**Proteins co-purifying with HA-tagged Dicer in mouse embryonic stem cells**

Dicer is the RNase III enzyme that cuts double-stranded RNA precursors into microRNAs and small interfering RNAs. The study proposes that it also has a nuclear role, keeping heterochromatin around the nucleolus silent, including the Dux gene cluster, whose activation switches embryonic stem cells into a 2-cell-embryo-like state. Here HA-tagged Dicer was pulled down from mouse embryonic stem cells with an anti-HA antibody, and the bound proteins were compared with those from a control IgG pull-down.

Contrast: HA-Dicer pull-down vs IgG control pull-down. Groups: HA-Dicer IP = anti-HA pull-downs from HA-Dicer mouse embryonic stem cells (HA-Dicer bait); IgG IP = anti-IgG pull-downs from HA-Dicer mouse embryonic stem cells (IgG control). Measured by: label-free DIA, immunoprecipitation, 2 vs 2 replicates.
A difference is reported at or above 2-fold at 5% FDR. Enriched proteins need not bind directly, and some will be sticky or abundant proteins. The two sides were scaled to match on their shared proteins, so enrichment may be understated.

Of 2375 proteins tested, 4 were enriched.

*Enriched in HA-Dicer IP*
- Bcar1 Breast cancer anti-estrogen resistance protein 1 — 40-fold, q=1e-06
- Tarbp2 RISC-loading complex subunit TARBP2 — 24-fold, q=0.0003
- Dicer1 Endoribonuclease Dicer — 6.3-fold, q=0.02

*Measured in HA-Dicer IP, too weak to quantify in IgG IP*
- Bcar3 Breast cancer anti-estrogen resistance protein 3 homolog — 2/2 replicates

Besides Dicer itself, the best-established partner is TARBP2 (TRBP), the long-known double-stranded RNA-binding cofactor that helps Dicer load small RNAs into the RISC complex. BCAR1 (p130Cas), the most strongly enriched protein, and BCAR3 are also enriched; the two bind each other in adhesion signalling, and their link to Dicer is not established. Only a handful of proteins pass the enrichment threshold, so weaker or transient partners may not be detected.